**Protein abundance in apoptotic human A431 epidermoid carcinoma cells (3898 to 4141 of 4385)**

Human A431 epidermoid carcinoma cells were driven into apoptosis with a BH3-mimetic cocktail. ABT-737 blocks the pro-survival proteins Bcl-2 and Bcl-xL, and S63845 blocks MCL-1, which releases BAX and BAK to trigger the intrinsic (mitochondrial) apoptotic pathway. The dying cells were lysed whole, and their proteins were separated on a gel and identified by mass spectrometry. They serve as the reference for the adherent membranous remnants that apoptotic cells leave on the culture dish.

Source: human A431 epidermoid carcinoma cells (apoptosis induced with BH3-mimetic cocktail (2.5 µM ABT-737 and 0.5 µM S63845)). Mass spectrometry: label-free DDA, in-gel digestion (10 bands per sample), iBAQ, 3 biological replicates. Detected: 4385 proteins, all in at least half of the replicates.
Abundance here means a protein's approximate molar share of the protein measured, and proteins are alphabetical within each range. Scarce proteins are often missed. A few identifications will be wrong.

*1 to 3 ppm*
  ABCC1
  ADNP
  AFG2A
  AHCTF1
  AKAP9
  ANAPC1
  ANKRD28
  ARAP1
  ARFGEF1
  ARHGAP12
  ARHGAP17
  ARHGEF18
  ARID1A
  ARIH1
  ASAP2
  ATG16L1
  ATP13A3
  ATP2B1
  BAG1
  BCAR1
  BCL7C
  BICD2
  BLOC1S2
  BORCS5
  CADM4
  CARD10
  CBLC
  CGN
  CIP2A
  CKMT2
  CMIP
  COL12A1
  COL17A1
  COL1A2
  CPPED1
  CPS1
  CRCP
  CSNK1D/CSNK1E
  DAGLB
  DCAF8
  DDX39A
  DDX51
  DDX54
  DGLUCY
  DHX30
  DHX57
  DHX8
  DIPK1A
  DNAJB4
  DNM1
  DNMT1
  EHBP1L1
  ENO3
  ENTPD5
  EOGT
  EPS8L1
  ERBIN
  ERLEC1
  EXOC5
  EXT1
  FAR1
  FDFT1
  FEM1B
  FHIP2A
  FKBP14
  FRRS1
  GALNS
  GAN
  GATM
  GBF1
  GDPGP1
  GIT2
  GNL3
  GNPTG
  GPN2
  GPX2
  GRN
  GTF3C2
  GTF3C5
  HAUS1
  HEATR5B
  HECTD1
  HELZ2
  HOOK1
  HYI
  IGFBP2
  IKBKG
  INTS2
  INTS5
  INTS7
  INTS8
  INTS9
  IRF2BPL
  ITFG2
  ITGB5
  IWS1
  KIAA0319L
  KLC2
  KLHDC10
  KNTC1
  KRT33B
  LAGE3
  LAMB1
  LPCAT4
  LRRC8A
  LRRC8C
  LRWD1
  MAGED2
  MAK16
  MAN2C1
  MAP2K3
  MCUR1
  MDC1
  MED17
  MED23
  MIA2
  MICALL1
  MID1
  MIDEAS
  MINDY4
  MIOS
  MITD1
  MKNK1
  MOCOS
  MPG
  MPP7
  MPRIP
  MSH3
  MTA3
  MTG1
  NBN
  NDC80
  NDOR1
  NDUFAF5
  NEDD4L
  NFKBIE
  NMRK1
  NOL6
  NT5C3B
  NUB1
  OCRL
  OGFR
  OSBPL3
  OTOF
  OXR1
  PAK4
  PALLD
  PANK4
  PARD6B
  PARP14
  PARS2
  PCCA
  PHF14
  PI4KA
  PIEZO1
  PIK3R2
  PISD
  PLXNA1
  PML
  POF1B
  POLA1
  POLE2
  POLR3B
  PPP1R12B
  PPP4R1
  PPP6R1
  PTPN12
  QRSL1
  RAB43
  RAB4B
  RAMAC
  RANBP9
  RANGRF
  RBFOX1/RBFOX2/RBFOX3
  RBM27
  RBM42
  RCC1L
  RELCH
  RHOF
  RIF1
  RILPL1
  RNASET2
  RNF2
  RTKN
  SCARB1
  SCYL2
  SDE2
  SESN2
  SHFL
  SHTN1
  SLC9A1
  SMAD5/SMAD1
  SMC5
  SMG8
  SNX17
  SNX18
  SOWAHC
  SQLE
  SRGAP2/SRGAP2B/SRGAP2C/…
  SRRM1
  SRRM2
  STK38L
  TAF9/TAF9B
  TANGO2
  TCIRG1
  TCP11L1
  TERF2
  TEX10
  TFIP11
  TNPO2
  TOP3B
  TRABD
  TRAF6
  TRAPPC10
  TRAPPC11
  TRIM26
  TRIM47
  TRIOBP
  TTI1
  UBAP2
  UBAP2L
  UBE2J1
  UEVLD
  UFSP2
  UHRF1
  UNC93B1
  USP11
  USP19
  USP4
  UTP14A/UTP14C
  VARS2
  VPS11
  VPS39
  VPS4A
  VPS50
  WLS
  XPO6
  ZBTB7A
  ZC3HAV1L
  ZNF638

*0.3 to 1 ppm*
  COG1
  DUOX1
  RBM15
  USE1